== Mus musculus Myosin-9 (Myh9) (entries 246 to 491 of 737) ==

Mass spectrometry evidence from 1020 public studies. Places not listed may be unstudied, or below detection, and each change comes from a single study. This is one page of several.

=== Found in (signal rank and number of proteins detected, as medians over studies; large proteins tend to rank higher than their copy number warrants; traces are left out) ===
  Neuro-2a cells  rank 210 of 5200 (4 studies, 50 to 280)
  quadriceps muscle  rank 170 of 3100 (3 studies, 31 to 860)
  cortical cultures  rank 160 of 2700 (2 studies, 140 to 180)
  IMG microglial cells  rank 270 of 7700 (2 studies, 250 to 280)
  paw skin  rank 250 of 6900 (2 studies, 240 to 270)
  visceral adipose tissue  rank 250 of 6300 (2 studies, 210 to 280)
  renal proximal tubule cells  rank 140 of 2000 (1 study)
  spermatocytes  rank 260 of 7000 (1 study)
  mini-oocytes  rank 240 of 6000 (1 study)
  cecal submucosal edema  rank 140 of 2100 (1 study)
  reticulocytes  rank 140 of 2000 (1 study)
  circle of Willis  rank 200 of 4000 (1 study)
  Paneth cells (Mus musculus with Salmonella enterica)  rank 220 of 4600 (1 study)
  pancreatic islets  rank 240 of 5500 (7 studies, 7 to 660)
  MEF cells  rank 240 of 5100 (1 study)
  oocytes  rank 150 of 2000 (8 studies, middle half 48 to 320)
  neural progenitor cells  rank 230 of 4600 (2 studies, 19 to 430)
  middle cerebral artery  rank 110 of 1100 (1 study)
  late 2-cell embryo  rank 240 of 5200 (2 studies, 210 to 280)
  Paneth cells  rank 230 of 4600 (1 study)
  C2C12 myoblasts  rank 140 of 1700 (1 study)
  mammary xenograft tumor (Homo sapiens with Mus musculus)  rank 310 of 8100 (1 study)
  full-grown oocytes  rank 190 of 3200 (2 studies, 67 to 320)
  sciatic nerve  rank 250 of 5500 (6 studies, 24 to 630)
  late 1-cell embryo  rank 250 of 5200 (2 studies, 230 to 270)
  peritoneal macrophages  rank 300 of 6800 (1 study)
  gonadal white adipose tissue  rank 120 of 1000 (1 study)
  liver  rank 250 of 4400 (98 studies, middle half 58 to 490)
  BMA3.1A7 cells  rank 280 of 5500 (1 study)
  embryonic stem cells  rank 270 of 4900 (26 studies, middle half 130 to 580)
  MII oocytes  rank 230 of 3800 (4 studies, 72 to 270)
  microglia  rank 290 of 5600 (10 studies, middle half 230 to 340)
  intestinal juice  rank 75 of 360 (1 study)
  subcutaneous adipose tissue  rank 310 of 6200 (2 studies, 250 to 370)
  GT1-7 cells  rank 240 of 3700 (1 study)
  cortical cultures (Mus musculus with Human alphaherpesvirus 1)  rank 260 of 4100 (1 study)
  flexor digitorum brevis muscle  rank 160 of 1700 (1 study)
  forebrain  rank 280 of 4700 (2 studies, 6 to 550)
  cardiac outflow tract  rank 320 of 6200 (1 study)
  gonadal adipose tissue  rank 340 of 6400 (1 study)
  heart left ventricle  rank 250 of 3500 (6 studies, 30 to 1600)
  feces (microbial community with Mus musculus)  rank 75 of 310 (3 studies, 65 to 100)
  dorsal root ganglion  rank 390 of 7900 (3 studies, 56 to 590)
  primary hepatocytes  rank 310 of 4900 (2 studies, 250 to 370)
  subcutaneous white adipose tissue  rank 350 of 6100 (3 studies, 330 to 420)
  kidney tubules  rank 350 of 6100 (2 studies, 290 to 400)
  urinary catheter (Mus musculus with Enterococcus faecalis)  rank 52 of 140 (1 study)
  testis  rank 330 of 5200 (9 studies, middle half 200 to 620)
  morula  rank 220 of 2400 (4 studies, 64 to 1300)
  heart  rank 270 of 3400 (33 studies, middle half 140 to 500)
  bronchoalveolar lavage fluid  rank 150 of 1100 (3 studies, 29 to 220)
  Pfa1 embryonic fibroblasts  rank 220 of 1900 (1 study)
  prostate  rank 280 of 3100 (2 studies, 260 to 300)
  cardiomyocytes  rank 380 of 5500 (3 studies, 250 to 580)
  cerebral cortex  rank 340 of 4500 (15 studies, middle half 220 to 1000)
  right atrium  rank 380 of 5500 (2 studies, 300 to 470)
  embryonic heart ventricle  rank 120 of 500 (1 study)
  muscle-tendon junction  rank 310 of 3400 (1 study)
  BV-2 cells  rank 430 of 6000 (5 studies, 170 to 480)
  pancreas  rank 460 of 7000 (3 studies, 14 to 560)
  neuroblastoma tumor  rank 500 of 8200 (2 studies, 450 to 560)
  adipose tissue  rank 450 of 6500 (1 study)
  saliva  rank 300 of 2700 (1 study)
  amniotic fluid  rank 130 of 530 (1 study)
  cecal contents (microbial community with Mus musculus)  rank 250 of 1800 (1 study)
  small mesenteric artery  rank 190 of 1100 (1 study)
  astrocytes  rank 480 of 6800 (2 studies, 190 to 780)
  muscle  rank 280 of 2200 (2 studies, 110 to 450)
  aorta  rank 320 of 2800 (6 studies, 88 to 460)
  oocytes and preimplantation embryos  rank 320 of 2600 (1 study)
  thalamus  rank 450 of 5200 (2 studies, 160 to 740)
  ventral tegmental area  rank 360 of 3200 (1 study)
  neural retina  rank 530 of 6200 (2 studies, 300 to 760)
  pancreatic beta cells  rank 350 of 2700 (2 studies, 300 to 410)
  inhibitory forebrain neurons  rank 430 of 3800 (1 study)
  oral lavage  rank 100 of 200 (1 study)
  medial prefrontal cortex  rank 350 of 2400 (1 study)
  hepatocytes  rank 450 of 3900 (5 studies, 12 to 700)
  cortical neurons  rank 540 of 5200 (8 studies, middle half 380 to 780)
  triceps brachii muscle  rank 340 of 2000 (1 study)
  Purkinje cells  rank 400 of 2600 (1 study)
  soleus muscle  rank 520 of 4500 (6 studies, 74 to 790)
  olfactory bulb  rank 470 of 3600 (3 studies, 330 to 600)
  brown adipose tissue  rank 520 of 4300 (11 studies, middle half 120 to 550)
  left ventricle  rank 550 of 4700 (6 studies, 85 to 1300)
  right ventricle  rank 560 of 4800 (4 studies, 190 to 630)
  aortic root  rank 410 of 2400 (1 study)
  pluripotent stem cells  rank 700 of 7000 (1 study)
  heart infarct border zone  rank 460 of 2900 (1 study)
  ascites  rank 330 of 1500 (2 studies, 230 to 430)
  frontal cortex  rank 640 of 5400 (2 studies, 480 to 790)
  brain  rank 590 of 4400 (45 studies, middle half 200 to 1000)
  hippocampus  rank 580 of 4200 (44 studies, middle half 310 to 980)
  extensor digitorum longus muscle  rank 530 of 3400 (2 studies, 240 to 820)
  left atrium  rank 680 of 5300 (2 studies, 540 to 820)
  tear fluid  rank 340 of 1300 (2 studies, 250 to 420)
  mixed forebrain culture  rank 550 of 3300 (1 study)
  hippocampal neurons  rank 840 of 7300 (2 studies, 390 to 1300)
  small intestine epithelium  rank 650 of 4200 (2 studies, 150 to 1100)
  cortex  rank 530 of 2500 (3 studies, 520 to 1200)
  striatum  rank 790 of 5100 (9 studies, middle half 430 to 940)
  embryonic cerebral cortex  rank 890 of 6200 (2 studies, 590 to 1200)
  blood serum  rank 320 of 790 (2 studies, 240 to 410)
  skeletal muscle  rank 680 of 3300 (15 studies, middle half 260 to 1100)
  skeletal muscle fibers  rank 450 of 1500 (3 studies, 240 to 700)
  urine  rank 440 of 1300 (2 studies, 170 to 710)
  spinal cord  rank 700 of 3300 (6 studies, 280 to 1600)
  primary neurons  rank 890 of 5000 (2 studies, 130 to 1700)
  retina  rank 700 of 3000 (16 studies, middle half 410 to 1000)
  Hepa 1-6 cells  rank 1000 of 6100 (2 studies, 170 to 1900)
  tibialis anterior muscle  rank 580 of 1900 (4 studies, 290 to 730)
  suprachiasmatic nucleus  rank 520 of 1500 (1 study)
  round spermatids  rank 1100 of 6100 (2 studies, 440 to 1800)
  hippocampal CA pyramidal cell layer  rank 860 of 3800 (1 study)
  forebrain excitatory neurons  rank 970 of 4700 (1 study)
  blood plasma  rank 470 of 1100 (5 studies, 190 to 680)
  dentate gyrus  rank 940 of 3800 (2 studies, 880 to 1000)
  hypothalamus  rank 1200 of 6000 (7 studies, 690 to 2200)
  feces  rank 480 of 990 (1 study)
  cerebellum  rank 930 of 3600 (11 studies, middle half 800 to 1100)
  ventral mesencephalon  rank 600 of 1500 (1 study)
  gastrocnemius muscle  rank 880 of 3100 (6 studies, 590 to 1200)
  brainstem  rank 1200 of 5000 (2 studies, 1100 to 1200)
  nucleus accumbens  rank 740 of 1900 (3 studies, 540 to 2800)
  hippocampal graft (Homo sapiens with Mus musculus)  rank 1500 of 7600 (1 study)
  dentate gyrus granule cell layer  rank 1100 of 3700 (1 study)
  caudate putamen  rank 690 of 1500 (1 study)
  cultured hippocampal neurons  rank 1300 of 4400 (1 study)
  medial forebrain bundle  rank 800 of 1500 (1 study)
  retinal progenitor cells  rank 1500 of 4700 (1 study)
  motor cortex  rank 1000 of 2100 (1 study)
  corpus callosum  rank 1700 of 5100 (2 studies, 640 to 2800)
  peripheral nerve  rank 1300 of 2900 (1 study)
  midbrain  rank 1900 of 5100 (1 study)
  cerebrospinal fluid  rank 1200 of 2000 (2 studies, 920 to 1500)
  rectus femoris muscle  rank 1500 of 2700 (1 study)

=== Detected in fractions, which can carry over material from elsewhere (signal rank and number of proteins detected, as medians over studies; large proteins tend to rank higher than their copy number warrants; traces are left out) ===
  spleen, integral membranes  rank 1 of 2200 (1 study)
  lung, integral membranes  rank 1 of 2200 (1 study)
  placenta, extracellular vesicles  rank 1 of 1200 (1 study)
  epiblast stem cells, chromatin  rank 2 of 4000 (1 study)
  splenic dendritic cells, intracellular compartment  rank 2 of 1500 (1 study)
  iKras PDAC cells, OOPS organic phase  rank 4 of 2600 (1 study)
  macrophages, ribosomes  rank 3 of 1400 (1 study)
  splenic dendritic cells, plasma membrane  rank 3 of 1400 (1 study)
  dermal microvascular endothelial cells, extracellular vesicles  rank 5 of 3300 (1 study)
  embryonic fibroblasts, membranes  rank 6 of 3700 (1 study)
  MH-S cells, extracellular vesicles  rank 7 of 4300 (1 study)
  primary myoblasts, cytoplasm  rank 7 of 3800 (1 study)
  bone marrow-derived dendritic cells, phagosomes  rank 6 of 2300 (1 study)
  iKras PDAC cells, RNA-bound proteins (OOPS interface)  rank 6 of 2200 (1 study)
  C2C12 cells, cytoplasm  rank 12 of 6900 (1 study)
  4T1 cells, extracellular vesicles  rank 5 of 1100 (1 study)
  mouse embryonic fibroblasts, extracellular vesicles  rank 3 of 380 (1 study)
  MC3T3-E1 cells, matrix vesicles  rank 7 of 1600 (1 study)
  pancreas, soluble fraction  rank 11 of 4000 (1 study)
  lung, extracellular vesicles  rank 10 of 2600 (1 study)
  embryonic stem cells, mitotic chromosomes  rank 11 of 3100 (1 study)
  lung, insoluble fraction  rank 9 of 2000 (1 study)
  pancreatic cancer cells, cell surface  rank 5 of 590 (1 study)
  intestinal organoids, mitochondria  rank 12 of 2700 (1 study)
  urinary bladder, integral membranes  rank 10 of 1800 (1 study)
  pancreatic ductal adenocarcinoma cells, integrin adhesion complexes  rank 5 of 420 (1 study)
  9091 pancreatic cancer cells, culture medium  rank 14 of 2700 (1 study)
  MC3T3-E1 osteoblasts, extracellular vesicles  rank 7 of 650 (1 study)
  RAW264.7 cells, phagosomes  rank 15 of 2800 (1 study)
  liver, post-nuclear supernatant  rank 19 of 3800 (1 study)
  C2C12 myotubes, culture medium  rank 11 of 1200 (1 study)
  prostate dorsolateral lobe, extracellular matrix  rank 11 of 1200 (1 study)
  T cells, extracellular vesicles  rank 8 of 620 (1 study)
  kidney, integral membranes  rank 15 of 1700 (1 study)
  SCLC cells, extracellular vesicles  rank 19 of 2300 (1 study)
  TKE2 cells, extracellular vesicles  rank 14 of 1200 (1 study)
  spinal cord, insoluble fraction  rank 27 of 3800 (1 study)
  lung, soluble fraction  rank 21 of 1900 (1 study)
  lung, nuclear extract  rank 42 of 7400 (1 study)
  embryonic fibroblasts, cytoplasm  rank 22 of 2000 (1 study)
  intestine, integral membranes  rank 25 of 1900 (1 study)
  induced regulatory T cells, cell surface  rank 35 of 2400 (1 study)
  testis, 80S ribosomes  rank 28 of 1400 (1 study)
  embryonic fibroblasts, cell surface  rank 24 of 970 (2 studies, 3 to 46)
  RAW264.7 osteoclast-like cells, extracellular vesicles  rank 20 of 610 (1 study)
  bone marrow-derived macrophages, phagosomes  rank 38 of 2100 (1 study)
  T-cell blasts, T-cell immunological synaptosomes  rank 48 of 3300 (1 study)
  bone marrow neutrophils, neutrophil extracellular traps  rank 59 of 4600 (1 study)
  bone marrow, cytoplasm  rank 76 of 7300 (1 study)
  bone marrow-derived macrophages, culture medium  rank 31 of 1200 (1 study)
  astrocytes, culture medium  rank 54 of 3400 (1 study)
  brain microvessels, microvascular fragments  rank 89 of 9100 (1 study)
  Renca cells, extracellular vesicles  rank 27 of 840 (1 study)
  pancreatic cancer cells, culture medium  rank 51 of 2800 (1 study)
  tail tendon, high salt/SDS extract  rank 33 of 1100 (1 study)
  adipocytes, extracellular vesicles  rank 41 of 1800 (1 study)
  hepatocytes, culture medium  rank 38 of 1400 (1 study)
  cytotoxic T cells, extracellular vesicles  rank 34 of 1100 (2 studies, 17 to 51)
  liver, decellularized extracellular matrix  rank 10 of 87 (1 study)
  embryonic stem cells, nucleus  rank 72 of 4200 (3 studies, 47 to 640)
  bone marrow neutrophils, neutrophil extracellular traps (Mus musculus with SFTS virus)  rank 73 of 4200 (1 study)
  E0771 LM2 cells, plasma membrane  rank 67 of 3300 (1 study)
  C2C12 cells, extracellular vesicles  rank 27 of 540 (1 study)
  bone marrow-derived macrophages, extracellular vesicles  rank 34 of 830 (1 study)
  brain endothelial cells, culture medium  rank 54 of 2000 (1 study)
  3T3-J2 fibroblasts, culture medium  rank 43 of 1100 (1 study)
  cerebral cortex, synaptoneurosomes  rank 120 of 8600 (1 study)
  early differentiated embryonic stem cells, chromatin  rank 93 of 4200 (1 study)
  bronchoalveolar lavage fluid, extracellular vesicles  rank 26 of 280 (2 studies, 22 to 29)
  thymus, ribosomes  rank 24 of 230 (1 study)
  cytotoxic T cells, culture medium  rank 52 of 1000 (1 study)
  reprogrammed hepatocytes, culture medium  rank 69 of 1700 (1 study)
  bone marrow c-Kit+ cells, culture medium  rank 56 of 1000 (1 study)
  dermal fibroblasts, extracellular matrix  rank 24 of 180 (2 studies, 6 to 41)
  brain, RNA-bound proteins (XRNAX)  rank 46 of 670 (1 study)
  embryonic fibroblasts, chromatin gradient fraction 4  rank 78 of 1900 (1 study)
  T-cell blasts, exosomes  rank 100 of 3100 (1 study)
  bone marrow, membranes  rank 170 of 8500 (1 study)
  mast cell intracellular traps, secretome  rank 40 of 440 (1 study)
  liver, cytoplasm  rank 160 of 6600 (1 study)
  MC38 cells, culture medium  rank 84 of 1800 (1 study)
  pancreatic cancer cell lines, culture medium  rank 52 of 650 (1 study)
  B16-F1 cells, extracellular vesicles  rank 78 of 1500 (1 study)
  gonadal white adipocytes, culture medium  rank 170 of 6900 (1 study)
  kidney, nuclear extract  rank 180 of 7200 (1 study)
  mast cells, secretome  rank 38 of 340 (1 study)
  brain, membranes  rank 130 of 3900 (3 studies, 120 to 720)
  blood plasma, extracellular vesicles (Mus musculus with Homo sapiens with Plasmodium vivax)  rank 34 of 250 (1 study)
  liver, nuclear extract  rank 180 of 6500 (1 study)
  heart, decellularized extracellular matrix  rank 110 of 2600 (1 study)
  B16-F1R2 cells, extracellular vesicles  rank 92 of 1500 (1 study)
  4T1 cells, microvesicles  rank 51 of 460 (1 study)
  small intestinal epithelial cells, cytosol  rank 170 of 4900 (1 study)
  Melan-a cells, culture medium  rank 73 of 850 (1 study)
  fibroblasts, culture medium  rank 110 of 1900 (2 studies, 97 to 120)
  embryonic fibroblasts, chromatin gradient fraction 2  rank 110 of 1900 (1 study)
  8661 pancreatic cancer cells, culture medium  rank 130 of 2600 (1 study)
  GT1-7 cells, mitochondria  rank 150 of 3400 (1 study)
  dermal fibroblasts, culture medium  rank 91 of 1200 (2 studies, 29 to 150)
  Engelbreth-Holm-Swarm sarcoma, extracellular matrix  rank 110 of 1600 (1 study)
  Tm1 cells, culture medium  rank 84 of 940 (1 study)
  pancreatic stellate cells, culture medium  rank 46 of 260 (1 study)
  Melan-A cells, extracellular vesicles  rank 83 of 830 (1 study)
  skeletal muscle, insoluble fraction  rank 120 of 1800 (1 study)
  cortical neurons, membranes  rank 130 of 1900 (1 study)
  kidney, extracted fraction  rank 160 of 2300 (1 study)
  tail tendon, soluble fraction  rank 170 of 2600 (1 study)
  HCA1 hepatocellular carcinoma cells, extracellular vesicles  rank 78 of 560 (1 study)
  J774 macrophages, light membranes  rank 190 of 3100 (1 study)
  Matrigel, extracellular matrix  rank 73 of 460 (1 study)